## Proteome of Escherichia coli BW25113 ΔldhA in glucose-limited fed-batch culture before arabinose induction (1 to 282 of 848)

Escherichia coli BW25113 lacking lactate dehydrogenase (ldhA) was grown to high cell density in aerobic, glucose-limited fed-batch bioreactors. The cells carry a pBAD plasmid from which citramalate synthase (CimA3.7), an enzyme that condenses pyruvate and acetyl-CoA into citramalate, can be switched on with L-arabinose. These cells were sampled just before induction, so the plasmid gene had not yet been induced and they show the host's baseline state under fed-batch conditions.

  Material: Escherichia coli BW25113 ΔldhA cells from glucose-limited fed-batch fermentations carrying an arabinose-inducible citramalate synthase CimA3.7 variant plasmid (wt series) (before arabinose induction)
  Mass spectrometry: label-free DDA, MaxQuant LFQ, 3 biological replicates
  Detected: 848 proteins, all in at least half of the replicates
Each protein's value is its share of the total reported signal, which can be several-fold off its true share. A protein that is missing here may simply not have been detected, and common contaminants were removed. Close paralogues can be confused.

| Symbol | Description | Amount (%) | Detected in |
| --- | --- | --- | --- |
| ompC | Outer membrane porin C | 3.9 | 3/3 |
| aceA | Isocitrate lyase | 3.3 | 3/3 |
| metE | 5-methyltetrahydropteroyltriglutamate--homocysteine methyltransferase | 2.4 | 3/3 |
| fusA | Elongation factor G | 2 | 3/3 |
| ompA | Outer membrane protein A | 1.8 | 3/3 |
| gltA | Citrate synthase | 1.8 | 3/3 |
| gapA | Glyceraldehyde-3-phosphate dehydrogenase A | 1.8 | 3/3 |
| groEL | Chaperonin GroEL | 1.5 | 3/3 |
| acnB | Aconitate hydratase B | 1.3 | 3/3 |
| ilvC | Ketol-acid reductoisomerase (NADP(+)) | 1.2 | 3/3 |
| aldA | Lactaldehyde dehydrogenase | 1.1 | 3/3 |
| atpA | ATP synthase subunit alpha | 1 | 3/3 |
| aceE | Pyruvate dehydrogenase E1 component | 1 | 3/3 |
| dnaK | Chaperone protein DnaK | 1 | 3/3 |
| ompF | Outer membrane porin F | 0.98 | 3/3 |
| icd | Isocitrate dehydrogenase [NADP] | 0.92 | 3/3 |
| rpoB | DNA-directed RNA polymerase subunit beta | 0.91 | 3/3 |
| rplB | Large ribosomal subunit protein uL2 | 0.88 | 3/3 |
| rpoC | DNA-directed RNA polymerase subunit beta' | 0.87 | 3/3 |
| acs | Acetyl-coenzyme A synthetase | 0.87 | 3/3 |
| pflB | Formate acetyltransferase 1 | 0.83 | 3/3 |
| rpsA | Small ribosomal subunit protein bS1 | 0.83 | 3/3 |
| lpdA | Dihydrolipoyl dehydrogenase | 0.81 | 3/3 |
| sdhA | Succinate dehydrogenase flavoprotein subunit | 0.78 | 3/3 |
| atpD | ATP synthase subunit beta | 0.74 | 3/3 |
| sucA | 2-oxoglutarate dehydrogenase E1 component | 0.72 | 3/3 |
| gatZ | D-tagatose-1,6-bisphosphate aldolase subunit GatZ | 0.72 | 3/3 |
| mdh | Malate dehydrogenase | 0.68 | 3/3 |
| eno | Enolase | 0.68 | 3/3 |
| tsf | Elongation factor Ts | 0.67 | 3/3 |
| cysK | Cysteine synthase A | 0.66 | 3/3 |
| purA | Adenylosuccinate synthetase | 0.65 | 3/3 |
| rpsD | Small ribosomal subunit protein uS4 | 0.64 | 3/3 |
| lpp | Major outer membrane lipoprotein Lpp | 0.64 | 3/3 |
| adhE | Bifunctional aldehyde-alcohol dehydrogenase AdhE | 0.64 | 3/3 |
| sucC | Succinate--CoA ligase [ADP-forming] subunit beta | 0.62 | 3/3 |
| ompT | Protease 7 | 0.61 | 3/3 |
| ppc | Phosphoenolpyruvate carboxylase | 0.61 | 3/3 |
| rpsC | Small ribosomal subunit protein uS3 | 0.6 | 3/3 |
| tktA | Transketolase 1 | 0.56 | 3/3 |
| rpsB | Small ribosomal subunit protein uS2 | 0.55 | 3/3 |
| gltB | Glutamate synthase [NADPH] large chain | 0.54 | 3/3 |
| leuA | 2-isopropylmalate synthase | 0.54 | 3/3 |
| aceB | Malate synthase A | 0.51 | 3/3 |
| sucD | Succinate--CoA ligase [ADP-forming] subunit alpha | 0.51 | 3/3 |
| aceF | Dihydrolipoyllysine-residue acetyltransferase component of pyruvate dehydrogenase complex | 0.51 | 3/3 |
| clpB | Chaperone protein ClpB | 0.5 | 3/3 |
| rplM | Large ribosomal subunit protein uL13 | 0.48 | 3/3 |
| rplO | Large ribosomal subunit protein uL15 | 0.48 | 3/3 |
| pheT | Phenylalanine--tRNA ligase beta subunit | 0.47 | 3/3 |
| pgk | Phosphoglycerate kinase | 0.47 | 3/3 |
| rplF | Large ribosomal subunit protein uL6 | 0.47 | 3/3 |
| ahpC | Alkyl hydroperoxide reductase C | 0.47 | 3/3 |
| zinT | Metal-binding protein ZinT | 0.45 | 3/3 |
| argG | Argininosuccinate synthase | 0.44 | 3/3 |
| tig | Trigger factor | 0.44 | 3/3 |
| rplI | Large ribosomal subunit protein bL9 | 0.43 | 3/3 |
| glcB | Malate synthase G | 0.42 | 3/3 |
| dapD | 2,3,4,5-tetrahydropyridine-2,6-dicarboxylate N-succinyltransferase | 0.4 | 3/3 |
| gnd | 6-phosphogluconate dehydrogenase, decarboxylating | 0.39 | 3/3 |
| rpoA | DNA-directed RNA polymerase subunit alpha | 0.39 | 3/3 |
| fabI | Enoyl-[acyl-carrier-protein] reductase [NADH] FabI | 0.38 | 3/3 |
| htpG | Chaperone protein HtpG | 0.38 | 3/3 |
| fabB | 3-oxoacyl-[acyl-carrier-protein] synthase 1 | 0.37 | 3/3 |
| pckA | Phosphoenolpyruvate carboxykinase (ATP) | 0.36 | 3/3 |
| rpsG | Small ribosomal subunit protein uS7 | 0.36 | 3/3 |
| sucB | Dihydrolipoyllysine-residue succinyltransferase component of 2-oxoglutarate dehydrogenase complex | 0.36 | 3/3 |
| rplA | Large ribosomal subunit protein uL1 | 0.35 | 3/3 |
| gatY | D-tagatose-1,6-bisphosphate aldolase subunit GatY | 0.35 | 3/3 |
| rplC | Large ribosomal subunit protein uL3 | 0.35 | 3/3 |
| dppA | Dipeptide-binding protein | 0.34 | 3/3 |
| gdhA | NADP-specific glutamate dehydrogenase | 0.34 | 3/3 |
| pykF | Pyruvate kinase I | 0.34 | 3/3 |
| rplV | Large ribosomal subunit protein uL22 | 0.34 | 3/3 |
| rplD | Large ribosomal subunit protein uL4 | 0.33 | 3/3 |
| ffh | Signal recognition particle protein | 0.33 | 3/3 |
| rplT | Large ribosomal subunit protein bL20 | 0.33 | 3/3 |
| fabA | 3-hydroxydecanoyl-[acyl-carrier-protein] dehydratase | 0.33 | 3/3 |
| glyA | Serine hydroxymethyltransferase | 0.32 | 3/3 |
| pnp | Polyribonucleotide nucleotidyltransferase | 0.32 | 3/3 |
| maeB | NADP-dependent malic enzyme | 0.31 | 3/3 |
| obgE | GTPase ObgE/CgtA | 0.3 | 3/3 |
| thrA | Bifunctional aspartokinase/homoserine dehydrogenase 1 | 0.3 | 3/3 |
| alaS | Alanine--tRNA ligase | 0.3 | 3/3 |
| talB | Transaldolase B | 0.29 | 3/3 |
| asd | Aspartate-semialdehyde dehydrogenase | 0.29 | 3/3 |
| rpsI | Small ribosomal subunit protein uS9 | 0.29 | 3/3 |
| rplE | Large ribosomal subunit protein uL5 | 0.27 | 3/3 |
| sodB | Superoxide dismutase [Fe] | 0.27 | 3/3 |
| rpsT | Small ribosomal subunit protein bS20 | 0.27 | 3/3 |
| purL | Phosphoribosylformylglycinamidine synthase | 0.27 | 3/3 |
| infB | Translation initiation factor IF-2 | 0.26 | 3/3 |
| serA | D-3-phosphoglycerate dehydrogenase | 0.26 | 3/3 |
| ptsI | Phosphoenolpyruvate-protein phosphotransferase | 0.26 | 3/3 |
| leuC | 3-isopropylmalate dehydratase large subunit | 0.26 | 3/3 |
| nuoG | NADH-quinone oxidoreductase subunit G | 0.26 | 3/3 |
| acnA | Aconitate hydratase A | 0.25 | 3/3 |
| aspC | Aspartate aminotransferase | 0.25 | 3/3 |
| rpsO | Small ribosomal subunit protein uS15 | 0.25 | 3/3 |
| rpsE | Small ribosomal subunit protein uS5 | 0.25 | 3/3 |
| carB | Carbamoyl phosphate synthase large chain | 0.25 | 3/3 |
| rplP | Large ribosomal subunit protein uL16 | 0.25 | 3/3 |
| dps | DNA protection during starvation protein | 0.25 | 3/3 |
| fbaA | Fructose-bisphosphate aldolase class 2 | 0.24 | 3/3 |
| metQ | D-methionine-binding lipoprotein MetQ | 0.24 | 3/3 |
| oppA | Periplasmic oligopeptide-binding protein OppA | 0.24 | 3/3 |
| ilvB | Acetolactate synthase isozyme 1 large subunit | 0.24 | 3/3 |
| ileS | Isoleucine--tRNA ligase | 0.24 | 3/3 |
| pepN | Aminopeptidase N | 0.23 | 3/3 |
| pykA | Pyruvate kinase II | 0.23 | 3/3 |
| guaB | Inosine-5'-monophosphate dehydrogenase | 0.23 | 3/3 |
| znuA | High-affinity zinc uptake system protein ZnuA | 0.22 | 3/3 |
| rpsH | Small ribosomal subunit protein uS8 | 0.22 | 3/3 |
| lamB | Maltoporin | 0.21 | 3/3 |
| tpx | Thiol peroxidase | 0.21 | 3/3 |
| aspS | Aspartate--tRNA ligase | 0.21 | 3/3 |
| rplJ | Large ribosomal subunit protein uL10 | 0.21 | 3/3 |
| cysJ | Sulfite reductase [NADPH] flavoprotein alpha-component | 0.21 | 3/3 |
| manX | PTS system mannose-specific EIIAB component | 0.2 | 3/3 |
| slyB | Outer membrane lipoprotein SlyB | 0.2 | 3/3 |
| bamA | Outer membrane protein assembly factor BamA | 0.2 | 3/3 |
| leuS | Leucine--tRNA ligase | 0.2 | 3/3 |
| serC | Phosphoserine aminotransferase | 0.2 | 3/3 |
| asnS | Asparagine--tRNA ligase | 0.19 | 3/3 |
| cysI | Sulfite reductase [NADPH] hemoprotein beta-component | 0.19 | 3/3 |
| rplS | Large ribosomal subunit protein bL19 | 0.19 | 3/3 |
| rplN | Large ribosomal subunit protein uL14 | 0.19 | 3/3 |
| rho | Transcription termination factor Rho | 0.19 | 3/3 |
| tnaA | Tryptophanase | 0.19 | 3/3 |
| secA | Protein translocase subunit SecA | 0.19 | 3/3 |
| pntA | NAD(P) transhydrogenase subunit alpha | 0.19 | 3/3 |
| glnA | Glutamine synthetase | 0.19 | 3/3 |
| pheS | Phenylalanine--tRNA ligase alpha subunit | 0.18 | 3/3 |
| glyS | Glycine--tRNA ligase beta subunit | 0.18 | 3/3 |
| rpsL | Small ribosomal subunit protein uS12 | 0.18 | 3/3 |
| livJ | Leu/Ile/Val-binding protein | 0.18 | 3/3 |
| rplQ | Large ribosomal subunit protein bL17 | 0.18 | 3/3 |
| rplK | Large ribosomal subunit protein uL11 | 0.18 | 3/3 |
| rpsM | Small ribosomal subunit protein uS13 | 0.18 | 3/3 |
| valS | Valine--tRNA ligase | 0.17 | 3/3 |
| metK | S-adenosylmethionine synthase | 0.17 | 3/3 |
| modA | Molybdate-binding protein ModA | 0.17 | 3/3 |
| lon | Lon protease | 0.17 | 3/3 |
| rpsQ | Small ribosomal subunit protein uS17 | 0.17 | 3/3 |
| nuoC | NADH-quinone oxidoreductase subunit C/D | 0.17 | 3/3 |
| gpmA | 2,3-bisphosphoglycerate-dependent phosphoglycerate mutase | 0.17 | 3/3 |
| pgi | Glucose-6-phosphate isomerase | 0.17 | 3/3 |
| rplX | Large ribosomal subunit protein uL24 | 0.17 | 3/3 |
| rpsK | Small ribosomal subunit protein uS11 | 0.17 | 3/3 |
| guaA | GMP synthase [glutamine-hydrolyzing] | 0.16 | 3/3 |
| rplR | Large ribosomal subunit protein uL18 | 0.16 | 3/3 |
| ompX | Outer membrane protein X | 0.16 | 3/3 |
| fumA | Fumarate hydratase class I, aerobic | 0.16 | 3/3 |
| thrS | Threonine--tRNA ligase | 0.16 | 3/3 |
| iscS | Cysteine desulfurase IscS | 0.16 | 3/3 |
| pta | Phosphate acetyltransferase | 0.16 | 3/3 |
| rpsS | Small ribosomal subunit protein uS19 | 0.16 | 3/3 |
| hslU | ATP-dependent protease ATPase subunit HslU | 0.15 | 3/3 |
| ptsG | PTS system glucose-specific EIICB component | 0.15 | 3/3 |
| purH | Bifunctional purine biosynthesis protein PurH | 0.15 | 3/3 |
| ettA | Energy-dependent translational throttle protein EttA | 0.15 | 3/3 |
| katG | Catalase-peroxidase | 0.15 | 3/3 |
| rpsU | Small ribosomal subunit protein bS21 | 0.15 | 3/3 |
| proS | Proline--tRNA ligase | 0.15 | 3/3 |
| purB | Adenylosuccinate lyase | 0.14 | 3/3 |
| osmE | Osmotically-inducible putative lipoprotein OsmE | 0.14 | 3/3 |
| rplU | Large ribosomal subunit protein bL21 | 0.14 | 3/3 |
| gatC | PTS system galactitol-specific EIIC component | 0.14 | 3/3 |
| pal | Peptidoglycan-associated lipoprotein | 0.14 | 3/3 |
| lysS | Lysine--tRNA ligase | 0.14 | 3/3 |
| pepA | Cytosol aminopeptidase | 0.13 | 3/3 |
| cyoB | Cytochrome bo(3) ubiquinol oxidase subunit 1 | 0.13 | 3/3 |
| gyrA | DNA gyrase subunit A | 0.13 | 3/3 |
| P32132 |  | 0.13 | 3/3 |
| artI | Putative ABC transporter arginine-binding protein 2 | 0.13 | 3/3 |
| gltD | Glutamate synthase [NADPH] small chain | 0.13 | 3/3 |
| deoD | Purine nucleoside phosphorylase DeoD-type | 0.13 | 3/3 |
| purM | Phosphoribosylformylglycinamidine cyclo-ligase | 0.12 | 3/3 |
| sdhB | Succinate dehydrogenase iron-sulfur subunit | 0.12 | 3/3 |
| trpE | Anthranilate synthase component 1 | 0.12 | 3/3 |
| rne | Ribonuclease E | 0.12 | 3/3 |
| pheA | Bifunctional chorismate mutase/prephenate dehydratase | 0.12 | 3/3 |
| rhlB | ATP-dependent RNA helicase RhlB | 0.12 | 3/3 |
| aroG | Phospho-2-dehydro-3-deoxyheptonate aldolase, Phe-sensitive | 0.12 | 3/3 |
| leuB | 3-isopropylmalate dehydrogenase | 0.12 | 3/3 |
| malE | Maltose/maltodextrin-binding periplasmic protein | 0.11 | 3/3 |
| rpsR | Small ribosomal subunit protein bS18 | 0.11 | 3/3 |
| prs | Ribose-phosphate pyrophosphokinase | 0.11 | 3/3 |
| pepD | Cytosol non-specific dipeptidase | 0.11 | 3/3 |
| pntB | NAD(P) transhydrogenase subunit beta | 0.11 | 3/3 |
| hldD | ADP-L-glycero-D-manno-heptose-6-epimerase | 0.11 | 3/3 |
| mreB | Cell shape-determining protein MreB | 0.11 | 3/3 |
| glmS | Glutamine--fructose-6-phosphate aminotransferase [isomerizing] | 0.11 | 3/3 |
| nusA | Transcription termination/antitermination protein NusA | 0.11 | 3/3 |
| udp | Uridine phosphorylase | 0.11 | 3/3 |
| ftsH | ATP-dependent zinc metalloprotease FtsH | 0.11 | 3/3 |
| ppsA | Phosphoenolpyruvate synthase | 0.1 | 3/3 |
| argT | Lysine/arginine/ornithine-binding periplasmic protein | 0.1 | 3/3 |
| fabG | 3-oxoacyl-[acyl-carrier-protein] reductase FabG | 0.1 | 3/3 |
| metH | Methionine synthase | 0.1 | 3/3 |
| zwf | Glucose-6-phosphate 1-dehydrogenase | 0.1 | 3/3 |
| thrC | Threonine synthase | 0.1 | 3/3 |
| argD | Acetylornithine/succinyldiaminopimelate aminotransferase | 0.1 | 3/3 |
| lysC | Lysine-sensitive aspartokinase 3 | 0.1 | 3/3 |
| arcA | Aerobic respiration control protein ArcA | 0.099 | 3/3 |
| serS | Serine--tRNA ligase | 0.099 | 3/3 |
| gltX | Glutamate--tRNA ligase | 0.099 | 3/3 |
| sodA | Superoxide dismutase [Mn] | 0.099 | 3/3 |
| rpsJ | Small ribosomal subunit protein uS10 | 0.099 | 3/3 |
| hisB | Histidine biosynthesis bifunctional protein HisB | 0.098 | 3/3 |
| mglB | D-galactose/methyl-galactoside binding periplasmic protein MglB | 0.097 | 3/3 |
| accC | Biotin carboxylase | 0.096 | 3/3 |
| cyoA | Cytochrome bo(3) ubiquinol oxidase subunit 2 | 0.095 | 3/3 |
| fadL | Long-chain fatty acid transport protein | 0.094 | 3/3 |
| tpiA | Triosephosphate isomerase | 0.092 | 3/3 |
| infC | Translation initiation factor IF-3 | 0.091 | 3/3 |
| groES | Co-chaperonin GroES | 0.091 | 3/3 |
| metG | Methionine--tRNA ligase | 0.09 | 3/3 |
| rplL | Large ribosomal subunit protein bL12 | 0.09 | 3/3 |
| ftsZ | Cell division protein FtsZ | 0.09 | 3/3 |
| gcvP | Glycine dehydrogenase (decarboxylating) | 0.089 | 3/3 |
| cysN | Sulfate adenylyltransferase subunit 1 | 0.088 | 3/3 |
| tolC | Outer membrane protein TolC | 0.087 | 3/3 |
| wrbA | NAD(P)H dehydrogenase (quinone) | 0.086 | 3/3 |
| crp | DNA-binding transcriptional dual regulator CRP | 0.086 | 3/3 |
| rpmB | Large ribosomal subunit protein bL28 | 0.085 | 3/3 |
| tolB | Tol-Pal system protein TolB | 0.085 | 3/3 |
| cydA | Cytochrome bd-I ubiquinol oxidase subunit 1 | 0.084 | 3/3 |
| rnb | Exoribonuclease 2 | 0.084 | 3/3 |
| rpmA | Large ribosomal subunit protein bL27 | 0.083 | 3/3 |
| malP | Maltodextrin phosphorylase | 0.082 | 3/3 |
| ppiB | Peptidyl-prolyl cis-trans isomerase B | 0.081 | 3/3 |
| glnH | Glutamine-binding periplasmic protein | 0.081 | 3/3 |
| yeaG | Serine/threonine kinase YeaG | 0.08 | 3/3 |
| atpG | ATP synthase gamma chain | 0.08 | 3/3 |
| recA | Protein RecA | 0.079 | 3/3 |
| araC | Arabinose operon regulatory protein | 0.078 | 3/3 |
| gatD | Galactitol 1-phosphate 5-dehydrogenase | 0.078 | 3/3 |
| sthA | Soluble pyridine nucleotide transhydrogenase | 0.078 | 3/3 |
| glnS | Glutamine--tRNA ligase | 0.077 | 3/3 |
| rplY | Large ribosomal subunit protein bL25 | 0.076 | 3/3 |
| tcyJ | L-cystine-binding protein TcyJ | 0.076 | 3/3 |
| fadB | Fatty acid oxidation complex subunit alpha | 0.076 | 3/3 |
| tabA | Toxin-antitoxin biofilm protein TabA | 0.075 | 3/3 |
| grcA | Autonomous glycyl radical cofactor | 0.075 | 2/3 |
| rpsF | Small ribosomal subunit protein bS6 | 0.074 | 3/3 |
| hisS | Histidine--tRNA ligase | 0.074 | 3/3 |
| lrp | Leucine-responsive regulatory protein | 0.073 | 3/3 |
| lepA | Elongation factor 4 | 0.072 | 3/3 |
| speA | Biosynthetic arginine decarboxylase | 0.072 | 3/3 |
| nrdA | Ribonucleoside-diphosphate reductase 1 subunit alpha | 0.072 | 3/3 |
| fabZ | 3-hydroxyacyl-[acyl-carrier-protein] dehydratase FabZ | 0.072 | 3/3 |
| yncE | Uncharacterized protein YncE | 0.071 | 3/3 |
| metL | Bifunctional aspartokinase/homoserine dehydrogenase 2 | 0.07 | 3/3 |
| trpB | Tryptophan synthase beta chain | 0.07 | 3/3 |
| ydiJ | D-2-hydroxyglutarate dehydrogenase | 0.069 | 3/3 |
| gyrB | DNA gyrase subunit B | 0.069 | 3/3 |
| tyrS | Tyrosine--tRNA ligase | 0.068 | 3/3 |
| kdsA | 2-dehydro-3-deoxyphosphooctonate aldolase | 0.068 | 3/3 |
| pyrB | Aspartate carbamoyltransferase catalytic subunit | 0.068 | 3/3 |
| rpoD | RNA polymerase sigma factor RpoD | 0.066 | 3/3 |
| rnr | Ribonuclease R | 0.065 | 3/3 |
| purU | Formyltetrahydrofolate deformylase | 0.065 | 3/3 |
| kdgR | HTH-type transcriptional regulator KdgR | 0.065 | 3/3 |
| purC | Phosphoribosylaminoimidazole-succinocarboxamide synthase | 0.064 | 3/3 |
| ygfZ | tRNA-modifying protein YgfZ | 0.064 | 3/3 |
| acpP | Acyl carrier protein | 0.064 | 3/3 |
| hcxB | Hydroxycarboxylate dehydrogenase B | 0.061 | 3/3 |
| mdoG | Glucans biosynthesis protein G | 0.061 | 3/3 |
| dacC | D-alanyl-D-alanine carboxypeptidase DacC | 0.06 | 3/3 |
| ilvE | Branched-chain-amino-acid aminotransferase | 0.06 | 3/3 |
| aspA | Aspartate ammonia-lyase | 0.06 | 3/3 |
| ahpF | Alkyl hydroperoxide reductase subunit F | 0.06 | 3/3 |
| pgm | Phosphoglucomutase | 0.058 | 3/3 |
| tcyP | L-cystine transporter TcyP | 0.058 | 3/3 |
| ydgA | Protein YdgA | 0.058 | 3/3 |
| pfkA | ATP-dependent 6-phosphofructokinase isozyme 1 | 0.057 | 3/3 |
| upp | Uracil phosphoribosyltransferase | 0.056 | 3/3 |
| pyrG | CTP synthase | 0.056 | 3/3 |
| hisC | Histidinol-phosphate aminotransferase | 0.056 | 3/3 |
| atpC | ATP synthase epsilon chain | 0.056 | 3/3 |
| acrA | Multidrug efflux pump subunit AcrA | 0.055 | 3/3 |

The list is led by outer membrane porins, translation factors, chaperones and central carbon enzymes such as glyceraldehyde-3-phosphate dehydrogenase and citrate synthase. Isocitrate lyase and acetyl-CoA synthetase also rank high, in line with the glyoxylate shunt and acetate scavenging that are typical under glucose limitation. Values are each protein's share of the total measured protein intensity, not absolute amounts.